Ncaph2 Condensin-2 complex subunit H2 in Rattus norvegicus

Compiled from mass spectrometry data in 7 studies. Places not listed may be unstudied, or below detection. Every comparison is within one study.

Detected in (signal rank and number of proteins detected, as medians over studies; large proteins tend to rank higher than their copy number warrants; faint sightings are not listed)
  R28 cells — #2200 of 4200 (1 study)
  heart primordium — #3000 of 7200 (1 study)
  INS-1 832/13 cells — #2100 of 3200 (1 study)
  thymus — #2500 of 3800 (1 study)
  primitive heart tube — #3700 of 7100 (1 study)
  INS-1E cells — #6200 of 10000 (1 study)

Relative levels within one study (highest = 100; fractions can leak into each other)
  fractions of INS-1E cells: membranes 100, nucleus 39, whole 27, cytoplasm 8

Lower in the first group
  3 days of differentiation vs undifferentiated myoblasts [membrane-enriched fraction of rat L6 myoblast cell line differentiated into myotubes]: 1.4x (n=3)
  7-day myotubes vs undifferentiated myoblasts [membrane-enriched fraction of rat L6 myoblast cell line differentiated into myotubes]: 1.6x (n=3)

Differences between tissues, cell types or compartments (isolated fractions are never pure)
  membrane fraction vs total lysate [Rattus norvegicus INS-1E cells]: 3x higher (n=3)

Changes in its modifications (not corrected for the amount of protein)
  S178 phosphorylation (Q4V8I2): hyperosmotic stress vs untreated [differentiated rat L6 myotubes]: 2.4x lower (n=3)